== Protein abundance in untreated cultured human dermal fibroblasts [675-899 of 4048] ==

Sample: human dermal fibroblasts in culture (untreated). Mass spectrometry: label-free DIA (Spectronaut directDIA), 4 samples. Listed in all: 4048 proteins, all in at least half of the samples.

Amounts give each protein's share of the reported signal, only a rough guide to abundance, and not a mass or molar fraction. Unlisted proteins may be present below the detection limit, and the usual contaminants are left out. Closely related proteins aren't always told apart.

rank	symbol	share (%)
675	PITRM1	0.02
676	PSMA5	0.02
677	SCAMP3	0.02
678	GLUD1	0.02
679	PSMC6	0.02
680	RTRAF	0.02
681	MRPL12	0.02
682	TMX1	0.02
683	SRSF11	0.02
684	TUFM	0.02
685	SSBP1	0.02
686	DDX39B	0.019
687	CCT5	0.019
688	ATP5MF	0.019
689	AIP	0.019
690	PDHB	0.019
691	PYGB	0.019
692	AK3	0.019
693	COPA	0.019
694	DDAH1	0.019
695	ATP1A1	0.019
696	ASPH	0.019
697	BAG2	0.019
698	RAB2A	0.019
699	CDC42EP1	0.019
700	KARS1	0.019
701	BOLA2	0.019
702	TGOLN2	0.019
703	EIF4EBP1	0.019
704	VPS26A	0.019
705	NUCB1	0.019
706	BTF3L4	0.019
707	PLPBP	0.019
708	CNPY2	0.019
709	ATAD3A	0.019
710	SHMT2	0.019
711	STRAP	0.019
712	CRK	0.019
713	ELOB	0.019
714	ESYT1	0.019
715	HDGFL2	0.019
716	DNAJB14	0.019
717	STAU1	0.018
718	POGLUT2	0.018
719	UBE2L3	0.018
720	CD276	0.018
721	SLIRP	0.018
722	FASN	0.018
723	PBXIP1	0.018
724	EIF4A1	0.018
725	LSM14A	0.018
726	PGM1	0.018
727	RALB	0.018
728	SF3B2	0.018
729	HNRNPA3	0.018
730	UGP2	0.018
731	FH	0.018
732	LETM1	0.018
733	CCDC124	0.018
734	DDX1	0.018
735	ASNS	0.018
736	VAPB	0.018
737	TMX3	0.018
738	SF3A1	0.018
739	ALDH9A1	0.018
740	SH3PXD2B	0.018
741	HSPB6	0.018
742	GNB1	0.018
743	RUVBL2	0.018
744	DYNC1LI1	0.018
745	UBXN1	0.018
746	TPBG	0.018
747	EHD1	0.018
748	ANXA7	0.018
749	UBTF	0.018
750	SAMHD1	0.018
751	QARS1	0.018
752	BCLAF1	0.018
753	BLVRB	0.017
754	MPST	0.017
755	GPNMB	0.017
756	CCT3	0.017
757	CRKL	0.017
758	CS	0.017
759	PSMD11	0.017
760	B2M	0.017
761	MAPK1	0.017
762	ESD	0.017
763	CSTF2	0.017
764	ELAVL1	0.017
765	HNRNPUL2	0.017
766	QKI	0.017
767	MTHFD1	0.017
768	LRRC15	0.017
769	ATP6V1A	0.017
770	RPL22	0.017
771	P4HA2	0.017
772	EIF2S1	0.017
773	ENAH	0.017
774	DECR1	0.017
775	SRRM2	0.017
776	GRPEL1	0.017
777	MPI	0.017
778	MAP7D1	0.017
779	PSIP1	0.017
780	HNRNPL	0.017
781	DDX42	0.017
782	NAMPT	0.017
783	ATP6V1B2	0.016
784	C4A	0.016
785	HNRNPH3	0.016
786	DHX9	0.016
787	ATP2B1	0.016
788	APRT	0.016
789	PARP1	0.016
790	FERMT2	0.016
791	VASN	0.016
792	ECM1	0.016
793	OPTN	0.016
794	UBE2I	0.016
795	SPTBN1	0.016
796	UBE2V1	0.016
797	ERLIN1	0.016
798	RPL15	0.016
799	NDUFA8	0.016
800	EIF5	0.016
801	H2AX	0.016
802	PPP1R7	0.016
803	H1-3	0.016
804	NDRG1	0.016
805	MBNL1	0.016
806	RPL10	0.016
807	ECE1	0.016
808	H1-0	0.016
809	CBX1	0.016
810	ARFGAP3	0.016
811	SUMO1	0.016
812	GPI	0.016
813	AHCY	0.016
814	CLIP1	0.016
815	SRSF6	0.016
816	FGF2	0.016
817	TACC2	0.016
818	CCT4	0.016
819	HMOX2	0.016
820	PQBP1	0.015
821	ZNRD2	0.015
822	DR1	0.015
823	COPG1	0.015
824	PSAT1	0.015
825	SLK	0.015
826	DEK	0.015
827	LRRFIP2	0.015
828	DENR	0.015
829	SF3B1	0.015
830	ITGA5	0.015
831	GOLIM4	0.015
832	TP53I3	0.015
833	SRI	0.015
834	CCDC50	0.015
835	SGTA	0.015
836	CACYBP	0.015
837	CHCHD3	0.015
838	RTCB	0.015
839	CDC5L	0.015
840	COX6C	0.015
841	CRYAB	0.015
842	CAPNS1	0.015
843	CAT	0.015
844	CKAP2L	0.015
845	RBM14	0.015
846	DBNL	0.015
847	PRMT1	0.015
848	GCN1	0.015
849	PSAP	0.015
850	SEC23A	0.015
851	SGTB	0.015
852	ATP5F1D	0.015
853	DCTN1	0.015
854	SH3GLB1	0.015
855	CAPN1	0.015
856	PGM3	0.015
857	DST	0.015
858	PSMD3	0.015
859	TOM1	0.015
860	COMP	0.015
861	DNAJC8	0.015
862	E5RI56	0.015
863	WASF2	0.015
864	KANK2	0.015
865	RAB1B	0.015
866	IRGQ	0.015
867	AMPD2	0.015
868	ALCAM	0.015
869	EIF3F	0.014
870	ACLY	0.014
871	PFDN1	0.014
872	ARPC4	0.014
873	GAA	0.014
874	ARL3	0.014
875	LMAN1	0.014
876	GMFB	0.014
877	SRP68	0.014
878	UACA	0.014
879	ITPA	0.014
880	TOMM70	0.014
881	SF1	0.014
882	MAP1LC3B2/MAP1LC3B	0.014
883	ARF4	0.014
884	SUGT1	0.014
885	LRPPRC	0.014
886	HPCAL1	0.014
887	TRIP6	0.014
888	PSMD4	0.014
889	ANP32A	0.014
890	GMPPB	0.014
891	ALDH1L2	0.014
892	AK6	0.014
893	RHOG	0.014
894	PDIA5	0.014
895	HNRNPF	0.014
896	CLINT1	0.014
897	NASP	0.014
898	CAPN2	0.014
899	ACTR2	0.014